== Protein CUSTOS (Custos) in Rattus norvegicus ==

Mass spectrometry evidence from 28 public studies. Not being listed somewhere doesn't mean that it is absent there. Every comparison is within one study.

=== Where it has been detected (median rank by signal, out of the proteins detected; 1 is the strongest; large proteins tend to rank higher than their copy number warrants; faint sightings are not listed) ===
  PC12 cells [#990 of 3600 (3 studies, 680 to 1600)]
  cultured neuronal cells [#1300 of 6300 (1 study)]
  primitive heart tube [#1500 of 7100 (1 study)]
  heart primordium [#1500 of 7200 (1 study)]
  INS-1 cells [#1400 of 5000 (1 study)]
  brain [#2000 of 6100 (2 studies, 1400 to 2500)]
  hippocampus [#2700 of 8000 (3 studies, 1600 to 4500)]
  medial amygdala [#2100 of 4500 (1 study)]
  cortical neurons [#2200 of 4700 (1 study)]
  spinal cord [#2500 of 6000 (2 studies, 2200 to 2700)]
  astrocytes [#1900 of 3700 (1 study)]
  frontal cortex [#2200 of 4800 (1 study)]
  INS-1E cells [#3300 of 10000 (1 study)]
  medial prefrontal cortex [#2200 of 4500 (1 study)]
  glomerulus [#2800 of 6200 (1 study)]
  kidney [#3100 of 7600 (2 studies, 3100 to 3200)]
  INS-1 832/13 cells [#2100 of 3200 (1 study)]
  cerebellum molecular layer [#2700 of 5100 (1 study)]
  kidney tubules [#3000 of 5900 (1 study)]
  nucleus accumbens [#3100 of 5900 (2 studies, 2800 to 3500)]
  bone marrow mesenchymal stromal cells [#3700 of 7300 (1 study)]
  cerebellar white matter [#3100 of 4900 (1 study)]
  neurointermediate lobe of pituitary [#4900 of 7300 (2 studies, 4700 to 5000)]

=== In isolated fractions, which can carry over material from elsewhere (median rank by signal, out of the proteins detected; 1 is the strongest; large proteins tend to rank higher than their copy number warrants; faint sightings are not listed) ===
  INS-1E cells, cytoplasm [#1700 of 6800 (1 study)]

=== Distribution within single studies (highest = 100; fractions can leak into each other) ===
  fractions of INS-1E cells: cytoplasm 100, whole 36, membranes 23, nucleus 11

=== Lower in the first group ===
  ATG5 knockout vs wild type, in rat PC12 cells (total cell lysate): 1.7× (n=3)

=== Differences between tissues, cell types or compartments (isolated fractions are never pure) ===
  cytoplasm vs total lysate, in Rattus norvegicus INS-1E cells: 1.9× higher (n=3)
  membrane fraction vs total lysate, in Rattus norvegicus INS-1E cells: 2× lower (n=3)
  nucleus vs total lysate, in Rattus norvegicus INS-1E cells: 3.3× lower (n=3)

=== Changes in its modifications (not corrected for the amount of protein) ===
  S238 phosphorylation (Q5I034): aripiprazole vs untreated, in differentiated rat L6 myotubes: 1.6× higher (n=4)